# At1g12010 (1-aminocyclopropane-1-carboxylate oxidase 3) in Arabidopsis thaliana

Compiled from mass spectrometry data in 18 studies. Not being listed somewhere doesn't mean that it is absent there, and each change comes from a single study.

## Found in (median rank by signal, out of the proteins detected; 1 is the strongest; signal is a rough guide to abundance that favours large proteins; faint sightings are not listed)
root: no. 1600 of 6600 (5 studies, 430 to 2400)
seedling: no. 1500 of 3800 (8 studies, middle half 620 to 2200)
seedling (Arabidopsis thaliana with Actinacidiphila bryophytorum): no. 1300 of 2400 (1 study)
seedling (Arabidopsis thaliana with Actinacidiphila cocklensis): no. 1600 of 2400 (1 study)
whole plant: no. 2400 of 4300 (3 studies, 1900 to 2600)
shoot: no. 2600 of 4500 (2 studies, 1700 to 3500)

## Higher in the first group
roots of 11-day-old Arabidopsis thaliana seedlings | 10 mM KNO3 vs 1 mM KNO3, in anac mutant | 1.6x (n=3)
seedlings of Arabidopsis thaliana Col-0 | 150 mM NaCl for 2 days vs untreated, in Col-0 | 22x (n=3)
Arabidopsis thaliana Col-0 plants | carbon starvation vs control with carbon | 9.6x (n=4)
Arabidopsis thaliana plants | carbon starvation vs control with carbon, in atg5 knockout | 15x (n=4)
Arabidopsis thaliana plants | carbon starvation vs control with carbon, in atg7 knockout | 15x (n=4)
Arabidopsis thaliana plants | carbon starvation vs control with carbon, in atg8 nine-gene mutant | 15x (n=4)

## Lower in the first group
whole seedlings of Arabidopsis thaliana Col-0 grown 3 days in the dark | 72 h white light vs 0 h (etiolated) | 3.2x (n=3)
whole seedlings of Arabidopsis thaliana Col-0 grown 3 days in the dark | 96 h white light vs 0 h (etiolated) | 4.3x (n=3)

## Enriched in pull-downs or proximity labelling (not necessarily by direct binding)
click-enriched newly synthesized proteins from Arabidopsis thaliana seedlings | AHA-labelled click enrichment vs no-AHA control | 2.4x (n=4)